# Rattus norvegicus CEFIP, Cardiac-enriched FHL2-interacting protein [M0RD54]

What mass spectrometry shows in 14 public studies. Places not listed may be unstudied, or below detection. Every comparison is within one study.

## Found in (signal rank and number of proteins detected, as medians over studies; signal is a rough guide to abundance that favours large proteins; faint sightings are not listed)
* heart — #1500 of 4300 (6 studies, 570 to 2800)
* heart ventricle — #1100 of 2100 (1 study)
* heart left ventricle — #2100 of 3600 (2 studies, 1800 to 2500)
* left atrium — #2900 of 5600 (1 study)
* left ventricle — #2800 of 5400 (1 study)
* right ventricle — #2800 of 5300 (1 study)
* right atrium — #3000 of 5700 (1 study)
* atrial cardiomyocytes — #2800 of 4400 (1 study)
* cardiomyocytes — #3500 of 5500 (1 study)
* primitive heart tube — #5000 of 7100 (1 study)

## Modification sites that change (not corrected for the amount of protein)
* S115 phosphorylation (M0RD54): DNP vs untreated — differentiated rat L6 myotubes — 1.7x lower (n=4)
* S1200 phosphorylation (M0RD54): DNP vs untreated — differentiated rat L6 myotubes — 3.9x lower (n=4)
* S1200 phosphorylation (M0RD54): thapsigargin vs untreated — differentiated rat L6 myotubes — 1.6x lower (n=4)
* S1200 phosphorylation (M0RD54): hyperosmotic stress vs untreated — differentiated rat L6 myotubes — 1.9x lower (n=3)
* S1214 phosphorylation (M0RD54): DNP vs untreated — differentiated rat L6 myotubes — 1.9x lower (n=4)
* S1214 phosphorylation (M0RD54): thapsigargin vs untreated — differentiated rat L6 myotubes — 1.5x lower (n=4)
* S514 phosphorylation (M0RD54): TPA vs untreated — differentiated rat L6 myotubes — 4.4x higher (n=3)
* S517 phosphorylation (M0RD54): TPA vs untreated — differentiated rat L6 myotubes — 4.5x higher (n=3)
* S732 phosphorylation (M0RD54): hyperosmotic stress vs untreated — differentiated rat L6 myotubes — 2.7x higher (n=3)
* S764 phosphorylation (M0RD54): TPA vs untreated — differentiated rat L6 myotubes — 9.9x higher (n=3)
* S764 phosphorylation (M0RD54): hyperosmotic stress vs untreated — differentiated rat L6 myotubes — 3.2x higher (n=3)
* S878 phosphorylation (M0RD54): thapsigargin vs untreated — differentiated rat L6 myotubes — 2.3x higher (n=4)
* S878 phosphorylation (M0RD54): hyperosmotic stress vs untreated — differentiated rat L6 myotubes — 2.6x higher (n=3)
* S879 phosphorylation (M0RD54): DNP vs untreated — differentiated rat L6 myotubes — 7.4x higher (n=4)
* S879 phosphorylation (M0RD54): aripiprazole vs untreated — differentiated rat L6 myotubes — 3.1x higher (n=4)
* S879 phosphorylation (M0RD54): AICAR and A-769662 vs untreated — differentiated rat L6 myotubes — 2x higher (n=3)
* S879 phosphorylation (M0RD54): thapsigargin vs untreated — differentiated rat L6 myotubes — 7x higher (n=4)
* S879 phosphorylation (M0RD54): hyperosmotic stress vs untreated — differentiated rat L6 myotubes — 6.6x higher (n=3)
* S882 phosphorylation (M0RD54): DNP vs untreated — differentiated rat L6 myotubes — 6.9x higher (n=4)
* S882 phosphorylation (M0RD54): aripiprazole vs untreated — differentiated rat L6 myotubes — 2.7x higher (n=4)
* S882 phosphorylation (M0RD54): AICAR and A-769662 vs untreated — differentiated rat L6 myotubes — 1.9x higher (n=3)
* S882 phosphorylation (M0RD54): thapsigargin vs untreated — differentiated rat L6 myotubes — 3.4x higher (n=4)
* S882 phosphorylation (M0RD54): hyperosmotic stress vs untreated — differentiated rat L6 myotubes — 6.1x higher (n=3)
* S884 phosphorylation (M0RD54): DNP vs untreated — differentiated rat L6 myotubes — 3.1x lower (n=4)
* S884 phosphorylation (M0RD54): thapsigargin vs untreated — differentiated rat L6 myotubes — 4.2x lower (n=4)
* S955 phosphorylation (M0RD54): DNP vs untreated — differentiated rat L6 myotubes — 4.3x higher (n=4)
* T515 phosphorylation (M0RD54): TPA vs untreated — differentiated rat L6 myotubes — 4.5x higher (n=3)
* T683 phosphorylation (M0RD54): DNP vs untreated — differentiated rat L6 myotubes — 2.7x higher (n=4)
* T921 phosphorylation (M0RD54): thapsigargin vs untreated — differentiated rat L6 myotubes — 2.1x lower (n=4)